Title: lacA (Galactose-6-phosphate isomerase subunit LacA) in Staphylococcus aureus [Q2G2R4]

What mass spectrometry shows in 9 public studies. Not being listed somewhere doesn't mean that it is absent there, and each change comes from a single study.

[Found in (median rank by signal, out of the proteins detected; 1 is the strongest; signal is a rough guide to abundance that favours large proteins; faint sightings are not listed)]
* cultured cells [#540 of 1600 (6 studies, 120 to 1000)]

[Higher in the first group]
* 6 h vs 3 h of growth, in cells of Staphylococcus aureus USA300 LAC grown in TSB: 13-fold (n=4)
* 16 h vs 3 h of growth, in cells of Staphylococcus aureus USA300 LAC grown in TSB: 28-fold (n=4)
* 16 h vs 3 h of growth, in secreted proteins from Staphylococcus aureus USA300 LAC cultures grown in TSB: quantified only in 16 h (n=4)
* growth in milk vs growth on BHI, in Staphylococcus aureus JE2 (MRSA) cultures grown on agar: 1.8-fold (n=5)
* growth in milk vs growth on bovine serum, in Staphylococcus aureus JE2 (MRSA) cultures grown on agar: quantified only in Milk (n=5)

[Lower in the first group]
* monensin-resistant mutant 1 vs susceptible parent strain, in Staphylococcus aureus USA300 JE2 strains grown in Mueller-Hinton broth: 1.6-fold (n=2)
* monensin-resistant mutant 2 vs susceptible parent strain, in Staphylococcus aureus USA300 JE2 strains grown in Mueller-Hinton broth: 2.3-fold (n=2)
* monensin-resistant mutant 3 vs susceptible parent strain, in Staphylococcus aureus USA300 JE2 strains grown in Mueller-Hinton broth: 1.6-fold (n=2)
* 3.13 µM I16 vs DMSO, exponential phase, in Staphylococcus aureus NCTC 8325 cultures in exponential growth phase: 2-fold (n=3)
* growth on bovine serum vs growth on BHI, in Staphylococcus aureus JE2 (MRSA) cultures grown on agar: quantified only in BHI (n=5)